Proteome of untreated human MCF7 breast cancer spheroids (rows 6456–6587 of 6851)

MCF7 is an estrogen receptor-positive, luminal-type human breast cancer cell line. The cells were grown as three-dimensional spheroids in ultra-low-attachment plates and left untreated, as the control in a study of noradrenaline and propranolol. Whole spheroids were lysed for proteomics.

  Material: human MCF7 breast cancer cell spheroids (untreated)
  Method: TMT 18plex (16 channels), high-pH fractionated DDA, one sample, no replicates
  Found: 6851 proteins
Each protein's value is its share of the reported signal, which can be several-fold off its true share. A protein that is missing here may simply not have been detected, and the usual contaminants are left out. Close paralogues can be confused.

rank	symbol	protein name	abundance (ppm)
6456	GBA2	Non-lysosomal glucosylceramidase	1.7
6457	NACC2	Nucleus accumbens-associated protein 2	1.7
6458	H1-6	Histone H1t	1.7
6459	BMPR1A	Bone morphogenetic protein receptor type-1A	1.7
6460	TOPORS	E3 ubiquitin-protein ligase Topors	1.7
6461	UBL3	Ubiquitin-like protein 3	1.7
6462	CLCN5	H(+)/Cl(-) exchange transporter 5	1.7
6463	PCNX3	Pecanex-like protein 3	1.7
6464	NIN	Ninein	1.7
6465	TRIM44	Tripartite motif-containing protein 44	1.7
6466	TENT4A	Terminal nucleotidyltransferase 4A	1.7
6467	TMTC4	Protein O-mannosyl-transferase TMTC4	1.7
6468	TMEM168	Transmembrane protein 168	1.7
6469	PISD	Phosphatidylserine decarboxylase proenzyme, mitochondrial	1.7
6470	PRKAG2	5'-AMP-activated protein kinase subunit gamma-2	1.7
6471	GTF2H1	General transcription factor IIH subunit 1	1.7
6472	OTUD3	OTU domain-containing protein 3	1.7
6473	AP1S3	AP-1 complex subunit sigma-3	1.7
6474	UBTD2	Ubiquitin domain-containing protein 2	1.7
6475	ANKRD11	Ankyrin repeat domain-containing protein 11	1.7
6476	PASK	PAS domain-containing serine/threonine-protein kinase	1.7
6477	MINDY2	Ubiquitin carboxyl-terminal hydrolase MINDY-2	1.6
6478	SULT1A4	Sulfotransferase 1A4	1.6
6479	USP40	Ubiquitin carboxyl-terminal hydrolase 40	1.6
6480	KSR1	Kinase suppressor of Ras 1	1.6
6481	ABCC10	ATP-binding cassette sub-family C member 10	1.6
6482	NPRL2	GATOR1 complex protein NPRL2	1.6
6483	SECISBP2L	Selenocysteine insertion sequence-binding protein 2-like	1.6
6484	RPUSD1	RNA pseudouridylate synthase domain-containing protein 1	1.6
6485	ABHD13	Protein ABHD13	1.6
6486	AMPD3	AMP deaminase 3	1.6
6487	ZNF701	Zinc finger protein 701	1.6
6488	NEK4	Serine/threonine-protein kinase Nek4	1.6
6489	EIF2AK3	Eukaryotic translation initiation factor 2-alpha kinase 3	1.6
6490	ARHGEF37	Rho guanine nucleotide exchange factor 37	1.6
6491	CYB5R2	NADH-cytochrome b5 reductase 2	1.6
6492	PAPOLG	Poly(A) polymerase gamma	1.6
6493	ITPRIP	Inositol 1,4,5-trisphosphate receptor-interacting protein	1.6
6494	ZNF415	Zinc finger protein 415	1.6
6495	TMOD2	Tropomodulin-2	1.6
6496	FAM50B	Protein FAM50B	1.6
6497	ZCCHC17	Zinc finger CCHC domain-containing protein 17	1.6
6498	CDK6	Cyclin-dependent kinase 6	1.6
6499	ITPRIPL2	Inositol 1,4,5-trisphosphate receptor-interacting protein-like 2	1.6
6500	HDAC3	Histone deacetylase 3	1.5
6501	XPA	DNA repair protein complementing XP-A cells	1.5
6502	FAM234B	Protein FAM234B	1.5
6503	MMADHC	Cobalamin trafficking protein CblD	1.5
6504	CD320	CD320 antigen	1.5
6505	FBXO9	F-box only protein 9	1.5
6506	WNK3	Serine/threonine-protein kinase WNK3	1.5
6507	PAXIP1	PAX-interacting protein 1	1.5
6508	CDK5RAP1	Mitochondrial tRNA methylthiotransferase CDK5RAP1	1.5
6509	CNNM2	Metal transporter CNNM2	1.5
6510	HMCN1	Hemicentin-1	1.5
6511	PEX2	Peroxisome biogenesis factor 2	1.5
6512	TXNDC16	Thioredoxin domain-containing protein 16	1.5
6513	BCORL1	BCL-6 corepressor-like protein 1	1.5
6514	CTIF	CBP80/20-dependent translation initiation factor	1.5
6515	BCLAF3	BCLAF1 and THRAP3 family member 3	1.5
6516	LAMB3	Laminin subunit beta-3	1.5
6517	LRRC8E	Volume-regulated anion channel subunit LRRC8E	1.5
6518	AMACR	Alpha-methylacyl-CoA racemase	1.5
6519	RAPGEF1	Rap guanine nucleotide exchange factor 1	1.5
6520	OTUB2	Ubiquitin thioesterase OTUB2	1.5
6521	PLEKHG4	Puratrophin-1	1.5
6522	BCOR	BCL-6 corepressor	1.5
6523	PHF20	PHD finger protein 20	1.5
6524	ABCD4	Lysosomal cobalamin transporter ABCD4	1.5
6525	TM7SF3	Transmembrane 7 superfamily member 3	1.5
6526	ZNF274	Neurotrophin receptor-interacting factor homolog	1.5
6527	EFS	Embryonal Fyn-associated substrate	1.5
6528	SLC9A8	Sodium/hydrogen exchanger 8	1.5
6529	MYORG	Myogenesis-regulating glycosidase	1.5
6530	OMA1	Metalloendopeptidase OMA1, mitochondrial	1.5
6531	SLC2A6	Solute carrier family 2, facilitated glucose transporter member 6	1.5
6532	BRCA1	Breast cancer type 1 susceptibility protein	1.4
6533	BAP1	Ubiquitin carboxyl-terminal hydrolase BAP1	1.4
6534	PAN2	PAN2-PAN3 deadenylation complex catalytic subunit PAN2	1.4
6535	MMS22L	Protein MMS22-like	1.4
6536	ABL2	Tyrosine-protein kinase ABL2	1.4
6537	ASAP3	Arf-GAP with SH3 domain, ANK repeat and PH domain-containing protein 3	1.4
6538	LTBP1	Latent-transforming growth factor beta-binding protein 1	1.4
6539	ITPKB	Inositol-trisphosphate 3-kinase B	1.4
6540	ZNF646	Zinc finger protein 646	1.4
6541	TMEM67	Meckelin	1.4
6542	ACTR5	Actin-related protein 5	1.4
6543	STON2	Stonin-2	1.4
6544	TTC21B	Tetratricopeptide repeat protein 21B	1.4
6545	ATP2C2	Calcium-transporting ATPase type 2C member 2	1.4
6546	AMD1	S-adenosylmethionine decarboxylase proenzyme	1.4
6547	SLC25A38	Mitochondrial glycine transporter	1.4
6548	FAM219B	Protein FAM219B	1.4
6549	TGFB2	Transforming growth factor beta-2 proprotein	1.4
6550	SPA17	Sperm surface protein Sp17	1.4
6551	RAD54L2	Helicase ARIP4	1.4
6552	RGP1	RAB6A-GEF complex partner protein 2	1.3
6553	IQSEC1	IQ motif and SEC7 domain-containing protein 1	1.3
6554	BCL7A	B-cell CLL/lymphoma 7 protein family member A	1.3
6555	GNPTG	N-acetylglucosamine-1-phosphotransferase subunit gamma	1.3
6556	MBTD1	MBT domain-containing protein 1	1.3
6557	DYNLL1	Dynein light chain 1, cytoplasmic	1.3
6558	KRIT1	Krev interaction trapped protein 1	1.3
6559	RNF10	E3 ubiquitin-protein ligase RNF10	1.3
6560	B3GNT9	UDP-GlcNAc:betaGal beta-1,3-N-acetylglucosaminyltransferase 9	1.3
6561	FGFR1	Fibroblast growth factor receptor 1	1.3
6562	SLX4	Structure-specific endonuclease subunit SLX4	1.3
6563	ZKSCAN8	Zinc finger protein with KRAB and SCAN domains 8	1.3
6564	MTUS1	Microtubule-associated tumor suppressor 1	1.3
6565	MPP2	MAGUK p55 subfamily member 2	1.3
6566	LARGE1	Xylosyl- and glucuronyltransferase LARGE1	1.3
6567	PITPNC1	Cytoplasmic phosphatidylinositol transfer protein 1	1.3
6568	KBTBD6	Kelch repeat and BTB domain-containing protein 6	1.3
6569	RAB39B	Ras-related protein Rab-39B	1.3
6570	OPHN1	Oligophrenin-1	1.3
6571	HSF2	Heat shock factor protein 2	1.3
6572	SOS2	Son of sevenless homolog 2	1.3
6573	MSANTD2	Myb/SANT-like DNA-binding domain-containing protein 2	1.3
6574	NOXA1	NADPH oxidase activator 1	1.3
6575	REST	RE1-silencing transcription factor	1.3
6576	ABCC4	ATP-binding cassette sub-family C member 4	1.3
6577	NGEF	Ephexin-1	1.3
6578	TOR2A	Torsin-2A	1.3
6579	ZFAND6	AN1-type zinc finger protein 6	1.3
6580	MET	Hepatocyte growth factor receptor	1.3
6581	MST1R	Macrophage-stimulating protein receptor	1.3
6582	BRPF1	Peregrin	1.2
6583	EXT2	Exostosin-2	1.2
6584	ASB1	Ankyrin repeat and SOCS box protein 1	1.2
6585	PRR14L	Protein PRR14L	1.2
6586	BICDL2	BICD family-like cargo adapter 2	1.2
6587	CRPPA	D-ribitol-5-phosphate cytidylyltransferase	1.2